Oryza sativa Os01g0698000, Os01g0698000 protein

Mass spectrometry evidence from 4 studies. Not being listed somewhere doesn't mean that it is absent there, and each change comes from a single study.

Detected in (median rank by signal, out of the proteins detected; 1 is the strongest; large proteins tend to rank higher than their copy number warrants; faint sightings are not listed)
cultured cells | #880 of 1900 (1 study)
leaf | #2700 of 7700 (2 studies, 2100 to 3300)
shoot | #2300 of 4300 (1 study)
shoot (Oryza sativa with Rhizoctonia solani) | #2400 of 4300 (1 study)
seed | #3600 of 6000 (1 study)

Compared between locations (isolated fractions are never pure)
seed vs leaf, in Oryza sativa: 2.2× lower (n=3)